## Chlamydomonas reinhardtii DRC4, Dynein regulatory complex subunit 4

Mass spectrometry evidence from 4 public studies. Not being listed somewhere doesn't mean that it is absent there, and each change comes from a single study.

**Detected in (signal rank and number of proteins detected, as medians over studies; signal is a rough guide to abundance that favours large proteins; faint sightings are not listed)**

cultured cells [rank 4100 of 9200 (2 studies, 3300 to 5000)]

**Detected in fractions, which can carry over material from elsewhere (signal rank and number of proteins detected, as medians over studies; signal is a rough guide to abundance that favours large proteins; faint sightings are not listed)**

cultured cells, cilia [rank 90 of 820 (1 study)]
cilia [rank 130 of 940 (1 study)]